Effect of 5-fluorouracil on skeletal muscle glucose energy metabolites in CT26 tumor-bearing BALB/c mice

BALB/c mice with subcutaneous CT26 colon carcinoma received 5-fluorouracil (50 mg/kg intraperitoneally in two 3-day cycles) or no treatment, and skeletal muscle was collected on day 11. 5-Fluorouracil is a pyrimidine analogue chemotherapy that inhibits thymidylate synthase and, in this model, produces cachexia with body weight loss. Metabolites of glucose energy metabolism were measured by targeted LC-MRM.

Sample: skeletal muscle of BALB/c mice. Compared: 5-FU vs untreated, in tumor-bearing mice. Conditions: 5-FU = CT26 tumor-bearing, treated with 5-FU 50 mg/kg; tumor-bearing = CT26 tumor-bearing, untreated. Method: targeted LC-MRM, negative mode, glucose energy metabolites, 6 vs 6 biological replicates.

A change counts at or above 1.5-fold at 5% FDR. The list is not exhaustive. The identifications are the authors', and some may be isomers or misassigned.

Of 17 compounds compared, 1 was higher and 9 lower in “5-FU” than in “tumor-bearing”.

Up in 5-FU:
AMP: 1.6-fold.

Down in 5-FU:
Fructose 1,6-bisphosphate: 15-fold; Glucose 6-phosphate: 12-fold; 3-Phosphoglyceric acid: 6.2-fold; Phosphoenolpyruvic acid: 6.2-fold; ATP: 2.7-fold; 6-Phosphogluconic acid: 2.6-fold; Succinic acid: 2-fold; Sedoheptulose 7-phosphate: 1.9-fold; Glucose: 1.6-fold.

The largest falls were in the upper glycolytic hexose phosphates, fructose 1,6-bisphosphate and glucose 6-phosphate, followed by 3-phosphoglycerate and phosphoenolpyruvate. ATP fell while AMP rose, pointing to a lower energy charge. Untreated tumor-bearing muscle tended to have higher levels of some of these intermediates than tumor-free muscle, and muscle glycolytic intermediates and ATP are sensitive to the delay between death and freezing.